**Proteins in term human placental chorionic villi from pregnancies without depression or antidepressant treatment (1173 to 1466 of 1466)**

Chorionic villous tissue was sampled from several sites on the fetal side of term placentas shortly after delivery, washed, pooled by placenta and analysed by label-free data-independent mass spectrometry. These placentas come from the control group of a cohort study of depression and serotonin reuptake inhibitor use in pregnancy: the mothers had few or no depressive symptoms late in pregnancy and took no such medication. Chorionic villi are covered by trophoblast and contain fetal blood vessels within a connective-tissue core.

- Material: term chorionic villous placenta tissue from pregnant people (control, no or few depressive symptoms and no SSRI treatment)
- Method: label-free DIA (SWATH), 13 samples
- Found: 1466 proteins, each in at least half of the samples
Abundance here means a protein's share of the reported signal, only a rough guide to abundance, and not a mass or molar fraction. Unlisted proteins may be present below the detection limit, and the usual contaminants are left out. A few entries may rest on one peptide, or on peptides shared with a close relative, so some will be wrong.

| symbol | share (ppm) | found in |
| --- | --- | --- |
| CYFIP1 | 36 | 13/13 |
| SCRN1 | 36 | 13/13 |
| VSIR | 36 | 13/13 |
| PDLIM7 | 36 | 13/13 |
| IVD | 36 | 13/13 |
| PDHX | 36 | 13/13 |
| DCXR | 35 | 13/13 |
| NDUFA8 | 35 | 13/13 |
| CTHRC1 | 34 | 13/13 |
| RPL17 | 34 | 13/13 |
| PITPNA | 34 | 13/13 |
| LAMTOR2 | 34 | 13/13 |
| RCC1 | 34 | 13/13 |
| RP2 | 34 | 13/13 |
| NUDT5 | 34 | 13/13 |
| GYG1 | 34 | 13/13 |
| DBI | 34 | 13/13 |
| KGD4 | 33 | 13/13 |
| IGHV5-10-1 | 33 | 13/13 |
| NUP37 | 33 | 13/13 |
| PALM2AKAP2 | 33 | 13/13 |
| STOML2 | 33 | 13/13 |
| PRMT1 | 33 | 13/13 |
| C11orf54 | 33 | 13/13 |
| CMPK1 | 33 | 13/13 |
| TIMM13 | 32 | 13/13 |
| SNX1 | 32 | 13/13 |
| EIF4G1 | 32 | 13/13 |
| RAD23A | 32 | 13/13 |
| CHMP1A | 32 | 13/13 |
| S100A16 | 32 | 13/13 |
| UROD | 32 | 13/13 |
| PF4 | 31 | 13/13 |
| PRKACA | 31 | 13/13 |
| TPD52 | 31 | 13/13 |
| DUSP3 | 31 | 13/13 |
| IARS2 | 31 | 13/13 |
| SPRYD4 | 31 | 13/13 |
| RAB21 | 31 | 13/13 |
| RARS1 | 31 | 13/13 |
| PSMC1 | 31 | 13/13 |
| FNDC3A | 30 | 13/13 |
| HTRA2 | 30 | 13/13 |
| BRK1 | 30 | 13/13 |
| TRA2A | 30 | 13/13 |
| RPL19 | 30 | 13/13 |
| TARDBP | 30 | 13/13 |
| ITGB3 | 30 | 13/13 |
| OLA1 | 30 | 13/13 |
| ATP6V1H | 30 | 13/13 |
| PDLIM2 | 29 | 13/13 |
| STX7 | 29 | 13/13 |
| ELANE | 29 | 13/13 |
| SNCA | 29 | 13/13 |
| PPP1R12A | 28 | 13/13 |
| C4A | 28 | 13/13 |
| ATL3 | 28 | 13/13 |
| UBQLN1 | 28 | 13/13 |
| TIMM50 | 28 | 13/13 |
| VPS4A | 28 | 13/13 |
| TECR | 27 | 13/13 |
| HBE1 | 27 | 13/13 |
| ITM2B | 27 | 13/13 |
| CTSZ | 27 | 13/13 |
| ADRM1 | 27 | 13/13 |
| SBDS | 27 | 13/13 |
| TNPO1 | 27 | 13/13 |
| ARHGAP17 | 27 | 13/13 |
| GGCT | 27 | 13/13 |
| BCL2L1 | 27 | 13/13 |
| IGHG3 | 27 | 13/13 |
| IGF2BP3 | 27 | 13/13 |
| LSM5 | 27 | 13/13 |
| NUP155 | 26 | 13/13 |
| LIN28B | 26 | 13/13 |
| LAMC3 | 26 | 13/13 |
| ATP2A2 | 26 | 13/13 |
| LRPPRC | 26 | 13/13 |
| CPQ | 26 | 13/13 |
| TUBB6 | 25 | 13/13 |
| TM9SF2 | 25 | 13/13 |
| SPCS2 | 25 | 13/13 |
| PRRC1 | 25 | 13/13 |
| TPP2 | 25 | 13/13 |
| PALLD | 25 | 13/13 |
| PXDN | 25 | 13/13 |
| CRP | 25 | 13/13 |
| PDIA5 | 25 | 13/13 |
| NIBAN1 | 25 | 13/13 |
| AFM | 25 | 13/13 |
| TOR1A | 24 | 13/13 |
| GPS1 | 24 | 13/13 |
| GM2A | 24 | 13/13 |
| C1R | 24 | 13/13 |
| GBE1 | 24 | 13/13 |
| MYADM | 24 | 13/13 |
| PFDN6 | 24 | 13/13 |
| TMSB4X | 24 | 13/13 |
| LPP | 24 | 12/13 |
| PON1 | 24 | 13/13 |
| GPD1L | 24 | 13/13 |
| NDUFA2 | 24 | 13/13 |
| PTGES2 | 24 | 13/13 |
| PEPD | 23 | 13/13 |
| P3H1 | 23 | 13/13 |
| GATD3 | 23 | 13/13 |
| SEPTIN10 | 23 | 13/13 |
| GPLD1 | 23 | 13/13 |
| PZP | 23 | 13/13 |
| HNMT | 23 | 13/13 |
| RHAG | 23 | 13/13 |
| OCIAD1 | 23 | 12/13 |
| GNAQ | 23 | 13/13 |
| ATP5MF | 23 | 13/13 |
| DPY30 | 23 | 13/13 |
| EPN1 | 23 | 13/13 |
| MYL4 | 22 | 13/13 |
| PMPCA | 22 | 13/13 |
| CMAS | 22 | 13/13 |
| PURB | 22 | 13/13 |
| ENOPH1 | 22 | 13/13 |
| TOMM6 | 22 | 13/13 |
| CTSA | 22 | 13/13 |
| MOB1A | 22 | 13/13 |
| GBP1 | 22 | 13/13 |
| LANCL1 | 22 | 13/13 |
| ATAD3A | 22 | 13/13 |
| MATR3 | 22 | 13/13 |
| ALDH16A1 | 22 | 13/13 |
| RPS26 | 22 | 13/13 |
| TM9SF3 | 21 | 13/13 |
| GNB4 | 21 | 13/13 |
| PSMB5 | 21 | 13/13 |
| CD151 | 21 | 13/13 |
| GARS1 | 21 | 13/13 |
| ATP6AP1 | 21 | 13/13 |
| RPS11 | 21 | 13/13 |
| PHYHIP | 21 | 13/13 |
| TIMM9 | 21 | 13/13 |
| PRXL2A | 20 | 13/13 |
| STAB1 | 20 | 13/13 |
| RPL3 | 20 | 13/13 |
| TNFAIP8 | 20 | 13/13 |
| MFAP2 | 20 | 13/13 |
| GLG1 | 20 | 13/13 |
| RBPMS | 20 | 13/13 |
| BASP1 | 20 | 13/13 |
| NDRG1 | 20 | 13/13 |
| RAE1 | 20 | 13/13 |
| ACTG2 | 20 | 13/13 |
| LSM2 | 20 | 13/13 |
| SLC25A1 | 20 | 13/13 |
| PSMD4 | 20 | 13/13 |
| RPS29 | 19 | 13/13 |
| SYPL1 | 19 | 13/13 |
| SH3GLB2 | 19 | 13/13 |
| UFD1 | 19 | 13/13 |
| BAX | 19 | 13/13 |
| SEC24C | 19 | 13/13 |
| SYNM | 19 | 13/13 |
| SH3KBP1 | 19 | 13/13 |
| PSMB10 | 19 | 13/13 |
| RPS14 | 18 | 13/13 |
| C8A | 18 | 13/13 |
| IGHV1-2 | 18 | 13/13 |
| HPCAL1 | 18 | 13/13 |
| CTSL | 18 | 13/13 |
| AIMP1 | 18 | 13/13 |
| HYPK | 18 | 13/13 |
| ALDH1B1 | 18 | 13/13 |
| GLRX5 | 18 | 13/13 |
| TGFB1I1 | 18 | 13/13 |
| HBQ1 | 18 | 13/13 |
| RPL10 | 18 | 13/13 |
| OSTC | 18 | 13/13 |
| SNRPF | 17 | 13/13 |
| RANBP1 | 17 | 13/13 |
| SCAMP2 | 17 | 13/13 |
| PRPSAP1 | 17 | 13/13 |
| ARRB1 | 17 | 13/13 |
| AKAP12 | 17 | 13/13 |
| H6PD | 17 | 13/13 |
| PSMD10 | 17 | 13/13 |
| CAPRIN1 | 17 | 13/13 |
| RPS27L | 16 | 13/13 |
| RDX | 16 | 13/13 |
| ARSA | 16 | 13/13 |
| TSTD1 | 16 | 13/13 |
| SLC40A1 | 16 | 13/13 |
| DYNLT1 | 16 | 13/13 |
| TOMM70 | 16 | 13/13 |
| ARF6 | 16 | 13/13 |
| GORASP2 | 16 | 13/13 |
| EEA1 | 16 | 13/13 |
| NDUFA10 | 15 | 12/13 |
| DYNLRB1 | 15 | 13/13 |
| ACP2 | 15 | 13/13 |
| MFAP4 | 15 | 13/13 |
| TANGO2 | 15 | 13/13 |
| SUN2 | 15 | 13/13 |
| IGLV2-11 | 15 | 13/13 |
| RPL38 | 15 | 13/13 |
| SEC23B | 15 | 13/13 |
| DNPH1 | 15 | 13/13 |
| MECR | 14 | 13/13 |
| PDE6D | 14 | 13/13 |
| IGFALS | 14 | 13/13 |
| CACYBP | 14 | 13/13 |
| CNRIP1 | 14 | 13/13 |
| CPVL | 14 | 13/13 |
| SRP14 | 14 | 13/13 |
| PACSIN3 | 14 | 13/13 |
| TMSB10 | 14 | 12/13 |
| CAVIN2 | 14 | 13/13 |
| IGHV3-30-5 | 14 | 12/13 |
| NIPSNAP2 | 14 | 13/13 |
| SARNP | 14 | 13/13 |
| SYNPO2 | 14 | 13/13 |
| FARSA | 14 | 13/13 |
| AP1G1 | 14 | 13/13 |
| NUDCD1 | 13 | 13/13 |
| LAMTOR4 | 13 | 13/13 |
| RPS15 | 13 | 13/13 |
| COL5A1 | 13 | 13/13 |
| EMC2 | 13 | 13/13 |
| GPC3 | 13 | 13/13 |
| EIF1AX | 13 | 13/13 |
| IGHV5-51 | 13 | 13/13 |
| FAU | 13 | 13/13 |
| TPBG | 13 | 12/13 |
| MAGEA10 | 13 | 12/13 |
| CRH | 13 | 10/13 |
| CSNK2A3 | 13 | 13/13 |
| CLIP1 | 13 | 13/13 |
| RPL23A | 13 | 11/13 |
| CES1 | 13 | 13/13 |
| PPP1R14A | 12 | 12/13 |
| LTF | 12 | 13/13 |
| KANK2 | 12 | 13/13 |
| CD2AP | 12 | 13/13 |
| ALDH1A1 | 12 | 13/13 |
| FBXO7 | 12 | 13/13 |
| HARS1 | 12 | 13/13 |
| CAPG | 12 | 13/13 |
| FASN | 12 | 13/13 |
| SEPHS1 | 12 | 13/13 |
| C2 | 12 | 13/13 |
| DDX19B | 12 | 13/13 |
| FAHD1 | 12 | 13/13 |
| BPNT2 | 11 | 13/13 |
| PGLYRP2 | 11 | 13/13 |
| EBI3 | 11 | 11/13 |
| SAMHD1 | 11 | 13/13 |
| PPP6C | 11 | 13/13 |
| EHD4 | 11 | 13/13 |
| SERBP1 | 11 | 13/13 |
| HSDL2 | 11 | 13/13 |
| CLPP | 11 | 13/13 |
| QDPR | 11 | 11/13 |
| NMES1 | 11 | 13/13 |
| SAA1 | 11 | 12/13 |
| KPNA1 | 10 | 13/13 |
| PSMB9 | 10 | 13/13 |
| PIP4K2A | 10 | 13/13 |
| EPPK1 | 10 | 13/13 |
| COPS3 | 10 | 13/13 |
| HLA-B | 9.8 | 12/13 |
| MTDH | 9.8 | 13/13 |
| SAMM50 | 9.7 | 13/13 |
| LCN2 | 9.7 | 13/13 |
| ISOC1 | 9.5 | 12/13 |
| NDUFS2 | 9.5 | 13/13 |
| PDLIM3 | 9 | 13/13 |
| HNRNPA0 | 8.9 | 13/13 |
| FARP1 | 8.9 | 12/13 |
| EMC1 | 8.9 | 12/13 |
| UQCR11 | 8.9 | 13/13 |
| TXN2 | 8.8 | 12/13 |
| MYO1B | 8.8 | 13/13 |
| PCBD1 | 8.7 | 13/13 |
| FARSB | 8.6 | 12/13 |
| GALE | 8.3 | 13/13 |
| HLA-A | 8.1 | 11/13 |
| SELENOF | 8 | 12/13 |
| EPB41L3 | 8 | 11/13 |
| C6 | 7.9 | 12/13 |
| COPS2 | 7.6 | 12/13 |
| ZYX | 7.5 | 12/13 |
| SAE1 | 7.2 | 11/13 |
| BAG2 | 7.2 | 11/13 |
| PSG7 | 6.8 | 10/13 |
| GUCY1B1 | 5.5 | 9/13 |
| FAH | 4.5 | 8/13 |
| IGHV1-69 | 3.8 | 8/13 |